Title: Proteins co-purifying with FLAG-tagged SOCS1 from human HKE3 colorectal cancer cells

FLAG-tagged SOCS1 was expressed in HKE3 cells and isolated with anti-FLAG beads, then compared with empty-vector pull-downs. SOCS1 is a suppressor of cytokine signalling whose SOCS box recruits Elongin B and Elongin C to form a cullin-RING ubiquitin ligase that targets signalling proteins for degradation. HKE3 is an HCT116 derivative in which the mutant KRAS G13D allele was disrupted, leaving low mutant KRAS levels.

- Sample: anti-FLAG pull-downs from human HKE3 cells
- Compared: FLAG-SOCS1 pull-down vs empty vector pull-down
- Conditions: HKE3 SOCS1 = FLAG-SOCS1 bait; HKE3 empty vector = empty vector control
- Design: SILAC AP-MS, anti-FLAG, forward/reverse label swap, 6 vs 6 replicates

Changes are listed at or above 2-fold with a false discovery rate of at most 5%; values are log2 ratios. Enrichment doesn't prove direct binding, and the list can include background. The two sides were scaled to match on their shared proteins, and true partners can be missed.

Of 720 proteins tested, 17 were enriched.

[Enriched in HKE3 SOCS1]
Gene name	Protein	Log2 fold change	Consistent replicates	q
ELOC	Elongin-C	+3.8	6/6	2e-05
SOCS1	Suppressor of cytokine signaling 1	+3.6	6/6	5e-08
ZNFX1	NFX1-type zinc finger-containing protein 1	+2.9	6/6	1e-05
ELOB	Elongin-B	+2.9	6/6	2e-07
PSME3	Proteasome activator complex subunit 3	+2.3	6/6	0.0005
DUSP6	Dual specificity protein phosphatase 6	+1.9	3/3	0.002
HSPB1	Heat shock protein beta-1	+1.8	6/6	3e-06
S100A11	Protein S100-A11	+1.8	3/3	0.001
AKAP8L	A-kinase anchor protein 8-like	+1.6	6/6	0.0007
PPP6C	Serine/threonine-protein phosphatase 6 catalytic subunit	+1.5	6/6	0.0002
HSPA1A	Heat shock 70 kDa protein 1A/1B	+1.4	6/6	5e-08
BAG2	BAG family molecular chaperone regulator 2	+1.3	6/6	0.0004
HSPA8	Heat shock cognate 71 kDa protein	+1.2	6/6	5e-08
LSM4	U6 snRNA-associated Sm-like protein LSm4	+1.2	6/6	0.007
HSPA6	Heat shock 70 kDa protein 6	+1.2	6/6	5e-07
KIF2A	Kinesin-like protein KIF2A	+1.1	4/4	0.009
RALY	RNA-binding protein Raly	+1.0	3/3	0.02

Elongin C, which binds the SOCS box directly, and its partner Elongin B are among the most enriched proteins, confirming a functional bait. HSP70-family chaperones and BAG2 are also enriched and are common partners of many overexpressed baits rather than specific to SOCS1.